# TG 46:0

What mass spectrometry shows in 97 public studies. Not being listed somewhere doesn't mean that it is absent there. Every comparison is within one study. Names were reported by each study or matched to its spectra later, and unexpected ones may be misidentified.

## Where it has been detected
- blood plasma (Homo sapiens) [16 studies]
- liver (Mus musculus) [8 studies]
- blood serum (Homo sapiens) [6 studies]
- blood plasma (Mus musculus) [5 studies]
- feces (Homo sapiens) [4 studies]
- heart (Mus musculus) [3 studies]
- retina (Mus musculus) [3 studies]
- sciatic nerve (Mus musculus) [3 studies]
- breast cancer cell lines (Homo sapiens) [2 studies]
- kidney cancer cell lines (Homo sapiens) [2 studies]
- liver cancer cell lines (Homo sapiens) [2 studies]
- prostate cancer cell lines (Homo sapiens) [2 studies]
- stomach cancer cell lines (Homo sapiens) [2 studies]
- thyroid cancer cells (Homo sapiens) [2 studies]
- urinary tract cancer cells (Homo sapiens) [2 studies]
- subcutaneous adipose tissue (Homo sapiens) [2 studies]
- visceral adipose tissue (Homo sapiens) [2 studies]
- Huh-7 Lok cells (Homo sapiens) [2 studies]
- liver (Homo sapiens) [2 studies]
- cecal contents (Mus musculus) [2 studies]
- peritoneal macrophages (Mus musculus) [2 studies]
- bone marrow-derived macrophages (Mus musculus) [2 studies]
- kidney (Mus musculus) [2 studies]
- lung airways (Mus musculus) [2 studies]
- blood plasma (Rattus norvegicus) [2 studies]
- feces (microbial community with Homo sapiens) [2 studies]
- eggs (Aedes albopictus) [1 study]
- blood plasma (Bos taurus) [1 study]
- uterine flush (Bos taurus) [1 study]
- follicular fluid (Bos taurus) [1 study]
- duodenum (Canis lupus familiaris) [1 study]
- ileum (Canis lupus familiaris) [1 study]
- head (Drosophila melanogaster) [1 study]
- autonomic ganglia cancer cell lines (Homo sapiens) [1 study]
- biliary tract cancer cell lines (Homo sapiens) [1 study]
- bone cancer cell lines (Homo sapiens) [1 study]
- central nervous system cancer cell lines (Homo sapiens) [1 study]
- endometrium cancer cell lines (Homo sapiens) [1 study]
- haematopoietic and lymphoid cancer cell lines (Homo sapiens) [1 study]
- large intestine cancer cell lines (Homo sapiens) [1 study]
- lung cancer cell lines (Homo sapiens) [1 study]
- esophagus cancer cell lines (Homo sapiens) [1 study]
- ovary cancer cell lines (Homo sapiens) [1 study]
- pancreas cancer cell lines (Homo sapiens) [1 study]
- pleura cancer cell lines (Homo sapiens) [1 study]
- salivary gland cancer cell lines (Homo sapiens) [1 study]
- skin cancer cell lines (Homo sapiens) [1 study]
- soft tissue cancer cell lines (Homo sapiens) [1 study]
- upper aerodigestive tract cancer cell lines (Homo sapiens) [1 study]
- MDA-MB-468 cells (Homo sapiens) [1 study]
- adipocytes (Homo sapiens) [1 study]
- urine (Homo sapiens) [1 study]
- Huh7 cells (Homo sapiens) [1 study]
- GSC 8-11 cells (Homo sapiens) [1 study]
- pancreatic cyst fluid (Homo sapiens) [1 study]
- skeletal muscle (Homo sapiens) [1 study]
- muscle (Homo sapiens) [1 study]
- AML cell lines (Homo sapiens) [1 study]
- B-cell ALL cell lines (Homo sapiens) [1 study]
- B-cell lymphoma cell lines (Homo sapiens) [1 study]
- CML cell lines (Homo sapiens) [1 study]
- T-cell lymphoma cell lines (Homo sapiens) [1 study]
- bile duct cancer cell lines (Homo sapiens) [1 study]
- chondrosarcoma cell lines (Homo sapiens) [1 study]
- colorectal cancer cell lines (Homo sapiens) [1 study]
- endometrial cancer cell lines (Homo sapiens) [1 study]
- esophageal cancer cell lines (Homo sapiens) [1 study]
- giant cell tumor cells (Homo sapiens) [1 study]
- glioma cells (Homo sapiens) [1 study]
- other leukemia cell lines (Homo sapiens) [1 study]
- NSCLC cell lines (Homo sapiens) [1 study]
- small cell lung cancer cells (Homo sapiens) [1 study]
- Burkitt lymphoma cell lines (Homo sapiens) [1 study]
- diffuse large B-cell lymphoma cell lines (Homo sapiens) [1 study]
- Hodgkin lymphoma cell lines (Homo sapiens) [1 study]
- medulloblastoma cell lines (Homo sapiens) [1 study]
- melanoma cell lines (Homo sapiens) [1 study]
- mesothelioma cell lines (Homo sapiens) [1 study]
- multiple myeloma cells (Homo sapiens) [1 study]
- neuroblastoma cell lines (Homo sapiens) [1 study]
- osteosarcoma cell lines (Homo sapiens) [1 study]
- ovarian cancer cell lines (Homo sapiens) [1 study]
- pancreatic cancer cell lines (Homo sapiens) [1 study]
- soft tissue sarcoma cells (Homo sapiens) [1 study]
- upper aerodigestive cancer cells (Homo sapiens) [1 study]
- K562 cells (Homo sapiens) [1 study]
- tongue (Homo sapiens) [1 study]
- BT-549 cells (Homo sapiens) [1 study]
- CD4+ T cells (Homo sapiens) [1 study]
- prostate (Homo sapiens) [1 study]
- 22Rv1 cells (Homo sapiens) [1 study]
- hepatocytes (Homo sapiens) [1 study]
- HCT116 cells (Homo sapiens) [1 study]
- HEK293T cells (Homo sapiens) [1 study]
- thyroid (Homo sapiens) [1 study]
- aortic valve (Homo sapiens) [1 study]
- frontal cortex (Homo sapiens) [1 study]
- Hep3B cells (Homo sapiens) [1 study]
- proximal small intestine (Mus musculus) [1 study]
- distal small intestine (Mus musculus) [1 study]
- gastric antrum (Mus musculus) [1 study]
- gastric corpus (Mus musculus) [1 study]
- dorsal root ganglion (Mus musculus) [1 study]
- macrophages (Mus musculus) [1 study]
- skeletal muscle (Mus musculus) [1 study]
- cecum (Mus musculus) [1 study]
- cecum (Mus musculus with Bacteroides thetaiotaomicron) [1 study]
- ear skin (Mus musculus) [1 study]
- MC38 tumor (Mus musculus) [1 study]
- visceral adipose tissue (Mus musculus) [1 study]
- cerebral cortex (Mus musculus) [1 study]
- feces (Mus musculus) [1 study]
- CD4+ T cells (Mus musculus) [1 study]
- portal vein plasma (Mus musculus) [1 study]
- supraspinatus muscle (Rattus norvegicus) [1 study]
- distal colon (Rattus norvegicus) [1 study]
- colon (Rattus norvegicus) [1 study]
- intestinal neoplasm (Rattus norvegicus) [1 study]
- blood serum (Rattus norvegicus) [1 study]

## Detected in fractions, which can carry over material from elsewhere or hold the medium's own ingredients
- culture medium (Homo sapiens) [1 study]
- blood plasma, HDL (Homo sapiens) [1 study]
- frontal cortex, extracellular vesicles (Homo sapiens) [1 study]
- gastric antrum, isolated glands (Mus musculus) [1 study]
- gastric corpus, isolated glands (Mus musculus) [1 study]
- cultured cells, culture medium (Veillonella parvula) [1 study]

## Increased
- calcific vs mildly diseased section [bicuspid aortic valve tissue from male patients with fibro-calcific aortic valve disease]: 3.4-fold (n=4)
- diabetic (type 1 diabetes) vs non-diabetic [plasma of 36-week-old non-obese diabetic (NOD) mice]: 1.6-fold (n=30)
- metabolic syndrome (visit 1) vs control [blood plasma of adult humans]: 2.1-fold (n=10)
- 2 h vs 0 h after a control fat meal [blood plasma of healthy adults]: 3.2-fold (n=20)
- 2 h vs 0 h after a gamma-linolenic acid-rich fat meal [blood plasma of healthy adults]: 3.1-fold (n=22)
- lauric acid-rich diet vs normal chow, both with vehicle [plasma of female mice with experimental autoimmune encephalomyelitis]: 31-fold (n=9)
- after meal vs before meal, high-fat diet [blood plasma of rats fed a high-fat diet]: 1.8-fold (n=10)
- later liver cancer cases vs matched controls [pre-diagnostic fasting blood serum from adults in a cancer prevention cohort]: 1.5-fold (n=219)
- diet reversal to 10% fat vs continued high-fat diet, both with streptozotocin, at 24 weeks [dorsal root ganglia of male C57BL/6 mice]: 1.8-fold (n=10)
- exclusive enteral nutrition diet vs omnivore diet [stool of healthy adult volunteers]: 2.4-fold (n=10)
- outer layer of 3D spheroid vs 2D monolayer [human HCT 116 colon carcinoma cells]: 2.1-fold (n=4)
- high-fat diet for mother and offspring vs control diet for both [liver of adult male C57BL/6 mice]: 3.9-fold (n=4)
- 10 days after rotator cuff tear vs before tear [left supraspinatus muscle of rats]: 2-fold (n=5)
- 60 days after rotator cuff tear vs before tear [left supraspinatus muscle of rats]: 2.3-fold (n=5)

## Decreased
- 6 months vs baseline on the Ornish diet [plasma of obese postmenopausal breast cancer survivors on the Ornish diet weight-loss program]: 1.9-fold (n=10)
- diet reversal to 10% fat vs continued high-fat diet, at 24 weeks [blood plasma of male C57BL/6 mice]: 1.6-fold (n=8)
- repeated closed-head impacts vs sham, 4 h after [serum of adult male and female Sprague-Dawley rats]: 1.9-fold (n=11)
- eleostearic acid (25 µM, 8 h) vs vehicle, both with non-targeting siRNA [human BT-549 breast cancer cells]: 1.7-fold (n=3)
- eleostearic acid (25 µM, 8 h) vs vehicle, both with ACSL1 siRNA [human BT-549 breast cancer cells]: 1.6-fold (n=3)
- fish oil vs no fish oil, without tumor [distal colon of rats]: 2.9-fold (n=3)
- high-fat diet vs control diet, at 24 weeks [dorsal root ganglia of male C57BL/6 mice]: 1.8-fold (n=10)
- Spade vs wild type at 10 weeks [ear skin of mice at 10 weeks of age]: 8.2-fold (n=3)
- vegan diet vs omnivore diet [stool of healthy adult volunteers]: 3.7-fold (n=8)
- oleic acid (24 h) vs basal medium, in wild-type PNPLA3 cells [human Hep3B cells expressing wild-type PNPLA3]: 4.9-fold (n=12)
- oleic acid (24 h) vs basal medium, in PNPLA3(I148M) cells [human Hep3B cells expressing PNPLA3(I148M)]: 3.7-fold (n=12)
- 1000 nM methotrexate (24 h) vs vehicle [human K562 cells]: 2.1-fold (n=10)
- high fat diet vs low fat diet, both with vehicle [liver of adult male C57BL/6J mice]: 3.4-fold (n=12)
- db/db diabetic vs db/m control [sciatic nerve of mice]: 2.3-fold (n=10)

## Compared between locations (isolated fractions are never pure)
- bone marrow-derived macrophages vs resident peritoneal macrophages [Mus musculus]: 2.1-fold lower (n=6)